Title: NUBP iron-sulfur cluster assembly factor like (Nubpl), Rattus norvegicus [D3ZFQ3]

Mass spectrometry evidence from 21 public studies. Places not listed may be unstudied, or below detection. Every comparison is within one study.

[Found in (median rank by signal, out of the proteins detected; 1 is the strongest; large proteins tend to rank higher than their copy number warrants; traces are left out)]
* kidney tubules [#2500 of 5900 (1 study)]
* heart left ventricle [#2000 of 3600 (2 studies)]
* liver [#2800 of 5900 (2 studies, 2300 to 3300)]
* glomerulus [#2900 of 6200 (1 study)]
* R28 cells [#2400 of 4200 (1 study)]
* heart [#2900 of 5500 (4 studies, 2100 to 3200)]
* left ventricle [#3000 of 5400 (1 study)]
* cerebellar white matter [#2900 of 4900 (1 study)]
* frontal cortex [#3400 of 6700 (1 study)]
* hippocampus [#3900 of 8500 (2 studies, 3800 to 4100)]
* neurointermediate lobe of pituitary [#3900 of 7800 (1 study)]
* cerebellum molecular layer [#3200 of 5100 (1 study)]
* trigeminal ganglion [#3100 of 4800 (1 study)]
* kidney [#3800 of 7300 (3 studies, 3300 to 4300)]
* right atrium [#3600 of 5700 (1 study)]
* left atrium [#3600 of 5600 (1 study)]
* right ventricle [#3600 of 5300 (1 study)]
* testis [#3700 of 5600 (1 study)]
* bone marrow mesenchymal stromal cells [#4200 of 7300 (1 study)]

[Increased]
* 7-day myotubes vs undifferentiated myoblasts [membrane-enriched fraction of rat L6 myoblast cell line differentiated into myotubes]: 1.7-fold (n=3)

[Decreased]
* cryoapplication spinal cord injury site vs intact (15 h) [spinal cord of adult Sprague-Dawley rats]: 1.8-fold (n=2)